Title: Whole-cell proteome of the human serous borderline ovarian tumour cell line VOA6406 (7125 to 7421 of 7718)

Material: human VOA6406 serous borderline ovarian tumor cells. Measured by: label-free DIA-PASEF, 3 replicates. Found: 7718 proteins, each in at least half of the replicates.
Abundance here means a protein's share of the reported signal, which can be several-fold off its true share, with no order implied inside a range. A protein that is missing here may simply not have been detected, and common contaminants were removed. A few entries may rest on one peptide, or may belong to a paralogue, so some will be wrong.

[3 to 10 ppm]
- Actin maturation protease (ACTMAP) [Q5BKX5]
- Adenylate cyclase type 9 (ADCY9) [O60503]
- Dol-P-Man:Man(7)GlcNAc(2)-PP-Dol alpha-1,6-mannosyltransferase (ALG12) [Q9BV10]
- AMMECR1-like protein (AMMECR1L) [Q6DCA0]
- Angiomotin-like protein 1 (AMOTL1) [Q8IY63]
- Ankyrin-2 (ANK2) [Q01484]
- Ankyrin repeat domain-containing protein 2 (ANKRD2) [Q9GZV1]
- Putative ankyrin repeat domain-containing protein 20A12 pseudogene (ANKRD20A12P) [Q8NF67]
- Ankyrin repeat domain-containing protein 39 (ANKRD39) [Q53RE8]
- Ankyrin repeat domain-containing protein 46 (ANKRD46) [Q86W74]
- Ankyrin repeat domain-containing protein 54 (ANKRD54) [Q6NXT1]
- Anoctamin-8 (ANO8) [Q9HCE9]
- AP-3 complex subunit beta-2 (AP3B2) [Q13367]
- Rho GTPase-activating protein 21 (ARHGAP21) [Q5T5U3]
- Rho GTPase-activating protein 31 (ARHGAP31) [Q2M1Z3]
- Rho GTPase-activating protein 32 (ARHGAP32) [A7KAX9]
- Rho GTPase-activating protein 8 (ARHGAP8) [P85298]
- Rho guanine nucleotide exchange factor 10-like protein (ARHGEF10L) [Q9HCE6]
- ADP-ribosylation factor-like protein 6 (ARL6) [Q9H0F7]
- Arylsulfatase K (ARSK) [Q6UWY0]
- Arylsulfatase L (ARSL) [P51690]
- Protein ARV1 (ARV1) [Q9H2C2]
- Ankyrin repeat and SOCS box protein 3 (ASB3) [Q9Y575]
- Histone-lysine N-methyltransferase ASH1L (ASH1L) [Q9NR48]
- Aspartate beta-hydroxylase domain-containing protein 1 (ASPHD1) [Q5U4P2]
- Putative Polycomb group protein ASXL2 (ASXL2) [Q76L83]
- Autophagy-related protein 101 (ATG101) [Q9BSB4]
- Plasma membrane calcium-transporting ATPase 2 (ATP2B2) [Q01814]
- V-type proton ATPase subunit G 1 (ATP6V1G1) [O75348]
- ATR-interacting protein (ATRIP) [Q8WXE1]
- Attractin (ATRN) [O75882]
- Ataxin-7 (ATXN7) [O15265]
- N-acetyllactosaminide beta-1,3-N-acetylglucosaminyltransferase 3 (B3GNT3) [Q9Y2A9]
- Queuosine-tRNA galactosyltransferase (B3GNTL1) [Q67FW5]
- Protein BANP (BANP) [Q8N9N5]
- BBSome complex member BBS7 (BBS7) [Q8IWZ6]
- B-cell CLL/lymphoma 9 protein (BCL9) [O00512]
- Bridge-like lipid transfer protein family member 3B (BLTP3B) [A0JNW5]
- Bone morphogenetic protein receptor type-2 (BMPR2) [Q13873]
- BTB/POZ domain-containing protein 1 (BTBD1) [Q9H0C5]
- Uncharacterized protein C11orf52 (C11orf52) [Q96A22]
- Nuclear nucleic acid-binding protein C1D (C1D) [Q13901]
- UPF0462 protein C4orf33 (C4orf33) [Q8N1A6]
- Voltage-dependent L-type calcium channel subunit beta-3 (CACNB3) [P54284]
- Calcium/calmodulin-dependent protein kinase type IV (CAMK4) [Q16566]
- Coiled-coil and C2 domain-containing protein 2A (CC2D2A) [Q9P2K1]
- Cyclin-Y-like protein 1 (CCNYL1) [Q8N7R7]
- Cell division cycle 7-related protein kinase (CDC7) [O00311]
- Cadherin-24 (CDH24) [Q86UP0]
- Cyclin-dependent kinase 19 (CDK19) [Q9BWU1]
- Centromere protein N (CENPN) [Q96H22]
- Centrosomal protein of 57 kDa (CEP57) [Q86XR8]
- Centrosomal protein of 89 kDa (CEP89) [Q96ST8]
- Centrosomal protein of 95 kDa (CEP95) [Q96GE4]
- Coiled-coil-helix-coiled-coil-helix domain-containing protein 10, mitochondrial (CHCHD10) [Q8WYQ3]
- Chromodomain-helicase-DNA-binding protein 9 (CHD9) [Q3L8U1]
- Claspin (CLSPN) [Q9HAW4]
- Cx9C motif-containing protein 4 (CMC4) [P56277]
- Connector enhancer of kinase suppressor of ras 1 (CNKSR1) [Q969H4]
- Collagen alpha-1(XXIII) chain (COL23A1) [Q86Y22]
- Collagen alpha-1(VII) chain (COL7A1) [Q02388]
- COMM domain-containing protein 2 (COMMD2) [Q86X83]
- Cytochrome c oxidase assembly protein COX18, mitochondrial (COX18) [Q8N8Q8]
- Capping protein-inhibiting regulator of actin dynamics (CRACD) [Q6ZU35]
- CREB-regulated transcription coactivator 3 (CRTC3) [Q6UUV7]
- Cryptochrome-2 (CRY2) [Q49AN0]
- Cullin-9 (CUL9) [Q8IWT3]
- Cytohesin-3 (CYTH3) [O43739]
- DALR anticodon-binding domain-containing protein 3 (DALRD3) [Q5D0E6]
- DAZ-associated protein 2 (DAZAP2) [Q15038]
- Probable ATP-dependent RNA helicase DDX60-like (DDX60L) [Q5H9U9]
- DIS3-like exonuclease 1 (DIS3L) [Q8TF46]
- DNA replication ATP-dependent helicase/nuclease DNA2 (DNA2) [P51530]
- Dynein light chain Tctex-type 3 (DYNLT3) [P51808]
- Engulfment and cell motility protein 1 (ELMO1) [Q92556]
- Ectoderm-neural cortex protein 1 (ENC1) [O14682]
- Epsin-3 (EPN3) [Q9H201]
- Receptor tyrosine-protein kinase erbB-2 (ERBB2) [P04626]
- Glutamate-rich protein 1 (ERICH1) [Q86X53]
- ERO1-like protein beta (ERO1B) [Q86YB8]
- Steroid hormone receptor ERR1 (ESRRA) [P11474]
- Histone-lysine N-methyltransferase EZH2 (EZH2) [Q15910]
- Fanconi anemia core complex-associated protein 24 (FAAP24) [Q9BTP7]
- Fanconi anemia group B protein (FANCB) [Q8NB91]
- F-box/LRR-repeat protein 3 (FBXL3) [Q9UKT7]
- F-box/WD repeat-containing protein 2 (FBXW2) [Q9UKT8]
- F-box/WD repeat-containing protein 8 (FBXW8) [Q8N3Y1]
- IgG receptor FcRn large subunit p51 (FCGRT) [P55899]
- Ferry endosomal RAB5 effector complex subunit 3 (FERRY3) [Q9NQ89]
- Polyphosphoinositide phosphatase (FIG4) [Q92562]
- Formin-1 (FMN1) [Q68DA7]
- GRB2-associated-binding protein 2 (GAB2) [Q9UQC2]
- Glycerophosphodiester phosphodiesterase 1 (GDE1) [Q9NZC3]
- GDNF family receptor alpha-1 (GFRA1) [P56159]
- DNA replication complex GINS protein PSF2 (GINS2) [Q9Y248]
- PDZ domain-containing protein GIPC2 (GIPC2) [Q8TF65]
- Gap junction alpha-1 protein (GJA1) [P17302]
- Gap junction gamma-1 protein (GJC1) [P36383]
- Zinc finger protein GLI2 (GLI2) [P10070]
- Glycosyltransferase 8 domain-containing protein 1 (GLT8D1) [Q68CQ7]
- RAB6-interacting golgin (GORAB) [Q5T7V8]
- Protein GPR108 (GPR108) [Q9NPR9]
- G-protein coupled receptor family C group 5 member B (GPRC5B) [Q9NZH0]
- Growth factor receptor-bound protein 10 (GRB10) [Q13322]
- G protein-coupled receptor kinase 5 (GRK5) [P34947]
- GrpE protein homolog 2, mitochondrial (GRPEL2) [Q8TAA5]
- Glutathione S-transferase theta-2 (GSTT2/GSTT2B) [P0CG29]
- HAUS augmin-like complex subunit 7 (HAUS7) [Q99871]
- Host cell factor 2 (HCFC2) [Q9Y5Z7]
- Histone deacetylase 9 (HDAC9) [Q9UKV0]
- HLA class II histocompatibility antigen, DR alpha chain (HLA-DRA) [P01903]
- HLA class I histocompatibility antigen, alpha chain E (HLA-E) [P13747]
- Heme oxygenase 1 (HMOX1) [P09601]
- 3 beta-hydroxysteroid dehydrogenase type 7 (HSD3B7) [Q9H2F3]
- Intraflagellar transport protein 43 homolog (IFT43) [Q96FT9]
- Interleukin-1 receptor accessory protein (IL1RAP) [Q9NPH3]
- Interleukin-3 (IL3) [P08700]
- IQ calmodulin-binding motif-containing protein 1 (IQCB1) [Q15051]
- IQ domain-containing protein E (IQCE) [Q6IPM2]
- Junctophilin-2 (JPH2) [Q9BR39]
- Histone acetyltransferase KAT6A (KAT6A) [Q92794]
- Intermediate conductance calcium-activated potassium channel protein 4 (KCNN4) [O15554]
- BTB/POZ domain-containing protein KCTD9 (KCTD9) [Q7L273]
- Lysine-specific histone demethylase 2 (KDM1B) [Q8NB78]
- Uncharacterized protein KIAA0513 (KIAA0513) [O60268]
- Protein TALPID3 (KIAA0586) [Q9BVV6]
- Uncharacterized protein KIAA1614 (KIAA1614) [Q5VZ46]
- Kinesin-like protein KIF18B (KIF18B) [Q86Y91]
- Krueppel-like factor 13 (KLF13) [Q9Y2Y9]
- Kelch domain-containing protein 2 (KLHDC2) [Q9Y2U9]
- Kelch-like protein 14 (KLHL14) [Q9P2G3]
- La-related protein 6 (LARP6) [Q9BRS8]
- Linker for activation of T-cells family member 2 (LAT2) [Q9GZY6]
- Serine/threonine-protein kinase LATS2 (LATS2) [Q9NRM7]
- Ligand-dependent nuclear receptor corepressor-like protein (LCORL) [Q8N3X6]
- Leukemia inhibitory factor (LIF) [P15018]
- Lysosomal cobalamin transport escort protein LMBD1 (LMBRD1) [Q9NUN5]
- Lysyl oxidase homolog 2 (LOXL2) [Q9Y4K0]
- Leucine-rich repeat and calponin homology domain-containing protein 2 (LRCH2) [Q5VUJ6]
- DISP complex protein LRCH3 (LRCH3) [Q96II8]
- Leucine-rich repeat-containing protein 17 (LRRC17) [Q8N6Y2]
- LysM and putative peptidoglycan-binding domain-containing protein 1 (LYSMD1) [Q96S90]
- Leucine-zipper-like transcriptional regulator 1 (LZTR1) [Q8N653]
- Membrane-associated guanylate kinase, WW and PDZ domain-containing protein 3 (MAGI3) [Q5TCQ9]
- Amine oxidase [flavin-containing] A (MAOA) [P21397]
- Amine oxidase [flavin-containing] B (MAOB) [P27338]
- Mitogen-activated protein kinase-binding protein 1 (MAPKBP1) [O60336]
- Colorectal mutant cancer protein (MCC) [P23508]
- Protein MCM10 homolog (MCM10) [Q7L590]
- Mediator of RNA polymerase II transcription subunit 4 (MED4) [Q9NPJ6]
- Mesoderm-specific transcript homolog protein (MEST) [Q5EB52]
- RNA-binding E3 ubiquitin-protein ligase MEX3C (MEX3C) [Q5U5Q3]
- Alpha-1,6-mannosylglycoprotein 6-beta-N-acetylglucosaminyltransferase A (MGAT5) [Q09328]
- Mid1-interacting protein 1 (MID1IP1) [Q9NPA3]
- Neprilysin (MME) [P08473]
- Myelin protein zero-like protein 2 (MPZL2) [O60487]
- C-type mannose receptor 2 (MRC2) [Q9UBG0]
- Maestro heat-like repeat family member 5 (MROH5) [Q6ZUA9]
- Myb/SANT-like DNA-binding domain-containing protein 2 (MSANTD2) [Q6P1R3]
- Mdm2-binding protein (MTBP) [Q96DY7]
- Phosphatidylinositol-3,5-bisphosphate 3-phosphatase MTMR3 (MTMR3) [Q13615]
- Nucleus accumbens-associated protein 2 (NACC2) [Q96BF6]
- N-acetylglutamate synthase, mitochondrial (NAGS) [Q8N159]
- Bifunctional heparan sulfate N-deacetylase/N-sulfotransferase 1 (NDST1) [P52848]
- Sialidase-3 (NEU3) [Q9UQ49]
- NADPH oxidase activator 1 (NOXA1) [Q86UR1]
- Nuclear receptor subfamily 2 group C member 1 (NR2C1) [P13056]
- Nuclear exosome regulator NRDE2 (NRDE2) [Q9H7Z3]
- N-terminal Xaa-Pro-Lys N-methyltransferase 1 (NTMT1) [Q9BV86]
- NAD-capped RNA hydrolase NUDT12 (NUDT12) [Q9BQG2]
- 8-oxo-dGDP phosphatase NUDT18 (NUDT18) [Q6ZVK8]
- 2'-5'-oligoadenylate synthase 2 (OAS2) [P29728]
- Metalloendopeptidase OMA1, mitochondrial (OMA1) [Q96E52]
- Oligophrenin-1 (OPHN1) [O60890]
- ORM1-like protein 3 (ORMDL3) [Q8N138]
- Oxysterol-binding protein-related protein 9 (OSBPL9) [Q96SU4]
- tRNA N6-adenosine threonylcarbamoyltransferase, mitochondrial (OSGEPL1) [Q9H4B0]
- P2X purinoceptor 4 (P2RX4) [Q99571]
- Phosphofurin acidic cluster sorting protein 2 (PACS2) [Q86VP3]
- Paladin (PALD1) [Q9ULE6]
- Membrane progestin receptor alpha (PAQR7) [Q86WK9]
- Presenilin-associated rhomboid-like protein, mitochondrial (PARL) [Q9H300]
- Protein mono-ADP-ribosyltransferase PARP16 (PARP16) [Q8N5Y8]
- Prenylcysteine oxidase 1-like (PCYOX1L) [Q8NBM8]
- [Pyruvate dehydrogenase [acetyl-transferring]]-phosphatase 2, mitochondrial (PDP2) [Q9P2J9]
- N-acetylmuramoyl-L-alanine amidase (PGLYRP2) [Q96PD5]
- PHD finger protein 20-like protein 1 (PHF20L1) [A8MW92]
- Pleckstrin homology domain-containing family A member 8 (PLEKHA8) [Q96JA3]
- Pleckstrin homology domain-containing family J member 1 (PLEKHJ1) [Q9NW61]
- Pleckstrin homology domain-containing family M member 1 (PLEKHM1) [Q9Y4G2]
- Paraneoplastic antigen-like protein 8B (PNMA8B) [Q9ULN7]
- Centrosomal protein POC5 (POC5) [Q8NA72]
- DNA-directed DNA/RNA polymerase mu (POLM) [Q9NP87]
- DNA-directed RNA polymerase II subunit RPB9 (POLR2I) [P36954]
- Protein phosphatase 1 regulatory subunit 14C (PPP1R14C) [Q8TAE6]
- Protein phosphatase 1 regulatory subunit 3D (PPP1R3D) [O95685]
- Protease-associated domain-containing protein 1 (PRADC1) [Q9BSG0]
- Protein arginine N-methyltransferase 9 (PRMT9) [Q6P2P2]
- Protein PRR14L (PRR14L) [Q5THK1]
- Homologous-pairing protein 2 homolog (PSMC3IP) [Q9P2W1]
- Tyrosine-protein phosphatase non-receptor type 18 (PTPN18) [Q99952]
- Receptor-type tyrosine-protein phosphatase beta (PTPRB) [P23467]
- Receptor-type tyrosine-protein phosphatase gamma (PTPRG) [P23470]
- Receptor-type tyrosine-protein phosphatase mu (PTPRM) [P28827]
- 6-pyruvoyl tetrahydrobiopterin synthase (PTS) [Q03393]
- Peroxisomal membrane protein 4 (PXMP4) [Q9Y6I8]
- Ras-related protein Rab-20 (RAB20) [Q9NX57]
- Rab-3A-interacting protein (RAB3IP) [Q96QF0]
- Ras-specific guanine nucleotide-releasing factor RalGPS2 (RALGPS2) [Q86X27]
- Ras association domain-containing protein 2 (RASSF2) [P50749]
- Ras association domain-containing protein 5 (RASSF5) [Q8WWW0]
- RNA-binding protein 45 (RBM45) [Q8IUH3]
- Reticulocalbin-3 (RCN3) [Q96D15]
- Regulatory factor X-associated protein (RFXAP) [O00287]
- Regulator of G-protein signaling 12 (RGS12) [O14924]
- RecQ-mediated genome instability protein 1 (RMI1) [Q9H9A7]
- RING finger protein 11 (RNF11) [Q9Y3C5]
- Putative RNA polymerase II subunit B1 CTD phosphatase RPAP2 (RPAP2) [Q8IXW5]
- Rotatin (RTTN) [Q86VV8]
- Runt-related transcription factor 2 (RUNX2) [Q13950]
- AP-4 complex accessory subunit RUSC2 (RUSC2) [Q8N2Y8]
- Histone deacetylase complex subunit SAP30 (SAP30) [O75446]
- Spindle assembly abnormal protein 6 homolog (SASS6) [Q6UVJ0]
- Myotubularin-related protein 13 (SBF2) [Q86WG5]
- Scinderin (SCIN) [Q9Y6U3]
- Protein-associating with the carboxyl-terminal domain of ezrin (SCYL3) [Q8IZE3]
- Sentrin-specific protease 1 (SENP1) [Q9P0U3]
- Sentrin-specific protease 2 (SENP2) [Q9HC62]
- O-phosphoseryl-tRNA(Sec) selenium transferase (SEPSECS) [Q9HD40]
- Neuronal-specific septin-3 (SEPTIN3) [Q9UH03]
- Protein SERAC1 (SERAC1) [Q96JX3]
- Swi5-dependent recombination DNA repair protein 1 homolog (SFR1) [Q86XK3]
- SH3 domain-binding protein 5-like (SH3BP5L) [Q7L8J4]
- Protein shisa-2 homolog (SHISA2) [Q6UWI4]
- Proton-coupled zinc antiporter SLC30A5 (SLC30A5) [Q8TAD4]
- Solute carrier family 35 member F5 (SLC35F5) [Q8WV83]
- Metal cation symporter ZIP14 (SLC39A14) [Q15043]
- Zinc transporter ZIP9 (SLC39A9) [Q9NUM3]
- Alpha-1-syntrophin (SNTA1) [Q13424]
- Transcription factor SOX-13 (SOX13) [Q9UN79]
- Calcium-responsive transactivator (SS18L1) [O75177]
- Suppressor of tumorigenicity 7 protein (ST7) [Q9NRC1]
- Starch-binding domain-containing protein 1 (STBD1) [O95210]
- Stonin-2 (STON2) [Q8WXE9]
- STE20-related kinase adapter protein alpha (STRADA) [Q7RTN6]
- Synaptotagmin-like protein 2 (SYTL2) [Q9HCH5]
- TBC1 domain family member 25 (TBC1D25) [Q3MII6]
- Transcription factor 7-like 2 (TCF7L2) [Q9NQB0]
- Testis development-related protein (TDRP) [Q86YL5]
- Teneurin-4 (TENM4) [Q6N022]
- AP-4 complex accessory subunit Tepsin (TEPSIN) [Q96N21]
- Transforming growth factor beta-1 proprotein (TGFB1) [P01137]
- Delta(14)-sterol reductase TM7SF2 (TM7SF2) [O76062]
- Transmembrane protein 102 (TMEM102) [Q8N9M5]
- Transmembrane protein 120A (TMEM120A) [Q9BXJ8]
- Transmembrane protein 168 (TMEM168) [Q9H0V1]
- Transmembrane protein 200A (TMEM200A) [Q86VY9]
- Mechanosensitive cation channel TMEM63B (TMEM63B) [Q5T3F8]
- Transmembrane and ubiquitin-like domain-containing protein 2 (TMUB2) [Q71RG4]
- Tumor necrosis factor alpha-induced protein 8-like protein 1 (TNFAIP8L1) [Q8WVP5]
- Tumor necrosis factor receptor superfamily member 10A (TNFRSF10A) [O00220]
- Tumor necrosis factor receptor superfamily member 10C (TNFRSF10C) [O14798]
- Tetraspanin-6 (TSPAN6) [O43657]
- Tetratricopeptide repeat protein 7A (TTC7A) [Q9ULT0]
- Serine/threonine-protein kinase ULK3 (ULK3) [Q6PHR2]
- Ubiquitin carboxyl-terminal hydrolase 1 (USP1) [O94782]
- USP6 N-terminal-like protein (USP6NL) [Q92738]
- Vesicle-associated membrane protein 4 (VAMP4) [O75379]
- Intermembrane lipid transfer protein VPS13B (VPS13B) [Q7Z7G8]
- Vacuolar protein sorting-associated protein 54 (VPS54) [Q9P1Q0]
- Actin-binding protein WASF1 (WASF1) [Q92558]
- Actin-binding protein WASF3 (WASF3) [Q9UPY6]
- WAS protein family homolog 6 (WASH6P) [Q9NQA3]
- WD repeat domain phosphoinositide-interacting protein 4 (WDR45) [Q9Y484]
- WD repeat-containing protein 47 (WDR47) [O94967]
- WD repeat domain-containing protein 83 (WDR83) [Q9BRX9]
- WD repeat-containing protein WRAP73 (WRAP73) [Q9P2S5]
- Bifunctional 3'-5' exonuclease/ATP-dependent helicase WRN (WRN) [Q14191]
- Protein YAE1 homolog (YAE1) [Q9NRH1]
- Protein yippee-like 5 (YPEL5) [P62699]
- E3 SUMO-protein ligase ZBED1 (ZBED1) [O96006]
- Zinc finger and BTB domain-containing protein 9 (ZBTB9) [Q96C00]
- Probable ribonuclease ZC3H12C (ZC3H12C) [Q9C0D7]
- Zinc finger CCCH domain-containing protein 3 (ZC3H3) [Q8IXZ2]
- AN1-type zinc finger protein 1 (ZFAND1) [Q8TCF1]
- Zinc finger homeobox protein 3 (ZFHX3) [Q15911]
- Zinc finger protein ZFPM1 (ZFPM1) [Q8IX07]
- Zinc finger MYND domain-containing protein 11 (ZMYND11) [Q15326]
- Zinc finger protein 195 (ZNF195) [O14628]
- Zinc finger protein 503 (ZNF503) [Q96F45]
- Zinc finger protein 516 (ZNF516) [Q92618]
- Zinc finger protein 652 (ZNF652) [Q9Y2D9]
- Zinc finger protein 655 (ZNF655) [Q8N720]
- Zinc finger protein 747 (ZNF747) [Q9BV97]
- Zinc finger protein 888 (ZNF888) [P0CJ79]
- Zinc finger SWIM domain-containing protein 8 (ZSWIM8) [A7E2V4]
- Protein zyg-11 homolog B (ZYG11B) [Q9C0D3]